== SELENOF, Selenoprotein F in Bos taurus ==

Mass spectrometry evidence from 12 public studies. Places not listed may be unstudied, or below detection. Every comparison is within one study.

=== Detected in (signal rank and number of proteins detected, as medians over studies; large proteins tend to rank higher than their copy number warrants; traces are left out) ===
kefir (microbial community with Bos taurus) [rank 86 of 390 (1 study)]
cottage cheese (microbial community with Bos taurus) [rank 160 of 700 (1 study)]
sour cream (microbial community with Bos taurus) [rank 130 of 400 (1 study)]
Brie cheese (microbial community with Bos taurus) [rank 290 of 1400 (1 study)]
milk [rank 170 of 410 (2 studies, 83 to 260)]
yogurt (microbial community with Bos taurus) [rank 210 of 580 (1 study)]
testis [rank 770 of 4400 (1 study)]
milk somatic cells [rank 480 of 1500 (1 study)]
milk (Bos mutus with Bos taurus) [rank 270 of 410 (1 study)]
submandibular gland [rank 780 of 3100 (1 study)]
8-12 cell embryo [rank 640 of 1600 (1 study)]
4-6 cell embryo [rank 780 of 1600 (1 study)]
myoblasts [rank 1500 of 4800 (1 study)]
blastocyst [rank 980 of 2000 (1 study)]
embryo [rank 940 of 1700 (1 study)]
corpus luteum [rank 1100 of 1700 (1 study)]
anterior pituitary [rank 1800 of 3800 (1 study)]
granulosa cells [rank 1900 of 4100 (1 study)]
kidney [rank 3300 of 5200 (1 study)]

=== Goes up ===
primary bovine myoblast lines derived from skeletal muscle and expanded in culture; conventional differentiation medium vs undifferentiated myoblasts in myoblast medium: 1.7× (n=2)